A0A0D9S913 40S ribosomal protein S27, Chlorocebus sabaeus

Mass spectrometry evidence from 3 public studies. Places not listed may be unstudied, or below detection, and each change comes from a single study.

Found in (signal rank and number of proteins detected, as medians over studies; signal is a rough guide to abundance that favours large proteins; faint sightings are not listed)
- COS-7 cells | rank 230 of 7900 (1 study)
- Vero E6 cells (Chlorocebus sabaeus with Severe acute respiratory syndrome coronavirus 2) | rank 3100 of 5300 (2 studies, 2000 to 4100)
- Vero E6 cells | rank 4300 of 6100 (1 study)